== PEX19 (Peroxisomal membrane protein import receptor PEX19) in Saccharomyces cerevisiae ==

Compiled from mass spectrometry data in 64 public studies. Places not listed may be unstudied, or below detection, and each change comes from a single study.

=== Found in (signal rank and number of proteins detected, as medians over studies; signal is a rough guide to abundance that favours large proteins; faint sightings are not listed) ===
* colonies | rank 630 of 2500 (1 study)
* meiotic cells | rank 1000 of 2600 (1 study)
* cultured cells | rank 1300 of 3500 (54 studies, middle half 1000 to 1800)

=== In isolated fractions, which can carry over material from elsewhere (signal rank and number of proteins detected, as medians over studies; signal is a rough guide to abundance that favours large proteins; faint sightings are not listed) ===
* cultured cells, chromatin | rank 1100 of 4600 (1 study)

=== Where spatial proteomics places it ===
* cytosol | yeast cells

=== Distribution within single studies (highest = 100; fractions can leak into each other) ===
* fractions of cultured cells: whole 100, ER membranes, Rtn1 immunoisolation 40, crude membranes 32, carbonate-washed membranes 20
* fractions of cultured cells: 100 kDa filter retentate 100, 50 kDa filter retentate 90, 30 kDa filter retentate 46

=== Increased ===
* Hsf1 depletion with Msn2/Msn4 deletion vs wild type, at 37 °C for 60 min — Saccharomyces cerevisiae cells — 3.1× (n=3)
* 42 °C for 30 min vs 25 °C, Hsf1-depleted Msn2/4-deleted cells — Saccharomyces cerevisiae anchor-away strain cells — 4.7× (n=3)
* Hsf1 depletion with Msn2/Msn4 deletion vs control strain, at 42 °C for 30 min — Saccharomyces cerevisiae anchor-away strain cells — 3.3× (n=3)
* prior heat shock vs no heat shock, 1 h glucose starvation — haploid Saccharomyces cerevisiae cells grown in SCD medium — 2× (n=4)
* prior heat shock vs no heat shock, 20 h glucose starvation — haploid Saccharomyces cerevisiae cells grown in SCD medium — 1.8× (n=4)

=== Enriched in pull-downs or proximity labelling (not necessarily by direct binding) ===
* Pex3-TurboID pull-down vs control without TurboID, both with 100 µM biotin for 3 h — streptavidin pull-downs from Saccharomyces cerevisiae cells overexpressing Pex3 under the TEF1 promoter, grown in YPAD with biotin — quantified only in Pex3-TurboID (n=3)
* DestniID-Odc1 proximity labeling vs empty-vector control — streptavidin pull-downs of desthiobiotin-labeled proteins from Saccharomyces cerevisiae cells — quantified only in DestniID-Odc1 (n=3)

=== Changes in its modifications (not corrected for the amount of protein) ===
* S304 phosphorylation (Q07418): 8 days of starvation vs exponential growth, both untreated — Saccharomyces cerevisiae cells grown in SD medium — 2.9× higher (n=3)
* S304 phosphorylation (Q07418): heat shock vs exponential growth, both untreated — Saccharomyces cerevisiae cells grown in SD medium — 5.3× lower (n=3)
* S53 phosphorylation (Q07418): 8 days of starvation vs exponential growth, both untreated — Saccharomyces cerevisiae cells grown in SD medium — 13× higher (n=3)
* S53 phosphorylation (Q07418): heat shock vs exponential growth, both untreated — Saccharomyces cerevisiae cells grown in SD medium — 4.7× higher (n=3)
* S62 phosphorylation (Q07418): 8 days of starvation vs exponential growth, both untreated — Saccharomyces cerevisiae cells grown in SD medium — 3.4× lower (n=3)
* S62 phosphorylation (Q07418): heat shock vs exponential growth, both untreated — Saccharomyces cerevisiae cells grown in SD medium — 1.7× higher (n=3)
* S62 phosphorylation (Q07418): starvation vs exponential growth — Saccharomyces cerevisiae BY4741 cells — 6.1× lower (n=2)